Sus scrofa SLC9A3R2 Na(+)/H(+) exchange regulatory cofactor NHE-RF

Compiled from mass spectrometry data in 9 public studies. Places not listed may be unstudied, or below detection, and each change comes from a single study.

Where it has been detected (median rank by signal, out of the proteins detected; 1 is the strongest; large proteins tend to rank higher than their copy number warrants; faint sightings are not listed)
glomerulus: #16 of 1400 (1 study)
lung: #520 of 4600 (1 study)
lung lower lobe: #520 of 3200 (1 study)
lung upper lobe: #560 of 2900 (1 study)
right ventricle: #1100 of 5000 (1 study)
left ventricle: #1200 of 5000 (1 study)
left atrium: #1400 of 5200 (1 study)
right atrium: #1400 of 5200 (1 study)
kidney: #1500 of 3300 (1 study)
liver: #2200 of 5600 (1 study)
endometrium: #2100 of 5100 (1 study)
longissimus dorsi muscle: #2400 of 5100 (1 study)

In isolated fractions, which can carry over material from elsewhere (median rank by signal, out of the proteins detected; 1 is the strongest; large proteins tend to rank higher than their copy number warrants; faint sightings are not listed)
seminal plasma, extracellular vesicles: #500 of 1800 (1 study)

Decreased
longissimus dorsi muscle of large-body Lijiang pigs; 6 months vs 0 months old, large-body Lijiang pigs: 1.8x (n=3)